**Akkermansia muciniphila hisC (Histidinol-phosphate aminotransferase)**

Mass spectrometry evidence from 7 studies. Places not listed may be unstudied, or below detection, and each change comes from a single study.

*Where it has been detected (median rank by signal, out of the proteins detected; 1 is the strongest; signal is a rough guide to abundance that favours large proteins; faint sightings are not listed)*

  cultured cells — no. 350 of 1400 (5 studies, 240 to 600)

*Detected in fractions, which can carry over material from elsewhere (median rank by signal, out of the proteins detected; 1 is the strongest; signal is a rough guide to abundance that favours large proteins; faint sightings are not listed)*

  cultured cells, extracellular vesicles — no. 190 of 1200 (1 study)
  cultured cells, EV-free supernatant — no. 270 of 1000 (1 study)

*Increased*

  feces of gnotobiotic mice colonized with Bacteroides caecimuris | added Akkermansia muciniphila vs Bacteroides caecimuris alone, in control mice | quantified only in wild type, +Akkermansia (n=6)
  feces of gnotobiotic mice colonized with Bacteroides caecimuris | added Akkermansia muciniphila vs Bacteroides caecimuris alone, in Hsp60-deleted mice | quantified only in Hsp60 deletion, +Akkermansia (n=6)